Sus scrofa RPL19, Ribosomal protein L19

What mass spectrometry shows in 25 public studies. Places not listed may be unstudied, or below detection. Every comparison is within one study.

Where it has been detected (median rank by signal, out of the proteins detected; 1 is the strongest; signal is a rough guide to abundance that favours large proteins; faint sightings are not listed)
  cecum	#270 of 3500 (1 study)
  distal colon	#260 of 3200 (1 study)
  pancreas	#360 of 6000 (1 study)
  liver	#380 of 5600 (1 study)
  IPEC-J2 cells (Sus scrofa with Salmonella enterica)	#250 of 2100 (1 study)
  duodenum	#350 of 3500 (1 study)
  articular cartilage	#140 of 520 (1 study)
  IPEC-J2 cells	#310 of 2000 (1 study)
  left ventricle	#500 of 5000 (1 study)
  lung	#590 of 6100 (1 study)
  right ventricle	#550 of 5000 (1 study)
  left atrium	#560 of 5200 (1 study)
  proximal colon	#510 of 3500 (1 study)
  right atrium	#670 of 5200 (1 study)
  bladder urothelium	#210 of 490 (1 study)
  lung	#700 of 4600 (1 study)
  jejunum	#610 of 3500 (1 study)
  stomach fundus	#550 of 2400 (1 study)
  breast	#530 of 2200 (1 study)
  skeletal muscle	#640 of 3000 (1 study)
  jejunum	#500 of 1300 (1 study)
  peripheral blood mononuclear cells	#750 of 2800 (1 study)
  jejunum (Sus scrofa domesticus with Porcine epidemic diarrhea virus)	#560 of 1300 (1 study)
  stomach pylorus	#1000 of 3000 (1 study)
  heart	#890 of 2400 (1 study)
  kidney	#1100 of 3300 (1 study)
  granulosa cells	#1200 of 3700 (2 studies, 1100 to 1300)
  ileum	#1200 of 3300 (1 study)
  vocal fold	#870 of 1600 (1 study)
  anterior pituitary cells	#1900 of 6400 (1 study)
  airway leukocytes	#1200 of 2400 (1 study)
  caudate nucleus	#1900 of 5100 (1 study)
  pituitary gland	#2500 of 6400 (1 study)
  cerebral cortex	#2600 of 4600 (1 study)
  endometrium	#3300 of 5100 (1 study)

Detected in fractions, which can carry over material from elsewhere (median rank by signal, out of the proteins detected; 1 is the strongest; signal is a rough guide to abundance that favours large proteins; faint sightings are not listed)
  small intestine, extracellular matrix	#180 of 700 (1 study)
  liver, microsomes	#360 of 1800 (1 study)